**Elexacaftor competition of VU439 photo-cross-linking in human CFBE41o- bronchial epithelial cells (F508del CFTR)**

VU439 is a photoaffinity version of the cystic fibrosis corrector elexacaftor (VX-445), with a diazirine that cross-links bound proteins under UV light and an alkyne handle for click chemistry. Doxycycline-inducible CFBE41o- cells expressing F508del CFTR were treated with VU439 alone, or after pre-incubation with a 10-fold excess of elexacaftor. The cells were then UV-irradiated, and labelled proteins were tagged and enriched on streptavidin. Proteins that are higher with probe alone are those whose labelling the parent drug blocks, which marks them as candidate specific binding partners.

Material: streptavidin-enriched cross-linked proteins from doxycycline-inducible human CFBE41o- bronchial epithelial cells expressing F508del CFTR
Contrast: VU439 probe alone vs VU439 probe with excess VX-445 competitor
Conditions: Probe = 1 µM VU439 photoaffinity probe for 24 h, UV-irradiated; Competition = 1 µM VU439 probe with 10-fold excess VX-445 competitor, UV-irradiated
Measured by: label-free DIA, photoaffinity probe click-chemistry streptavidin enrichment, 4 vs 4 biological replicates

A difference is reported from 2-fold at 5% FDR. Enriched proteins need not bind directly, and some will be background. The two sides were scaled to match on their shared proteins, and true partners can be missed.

Of 984 proteins compared, 2 were enriched.

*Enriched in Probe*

| gene | protein | factor |
| --- | --- | --- |
| SOAT1 | Sterol O-acyltransferase 1 | 3.5x |
| SCCPDH | Saccharopine dehydrogenase-like oxidoreductase | 3.1x |

Two proteins are labelled less when excess elexacaftor is present: saccharopine dehydrogenase-like oxidoreductase (SCCPDH), a poorly characterized putative oxidoreductase, and sterol O-acyltransferase 1 (SOAT1), the ER enzyme that esterifies cholesterol.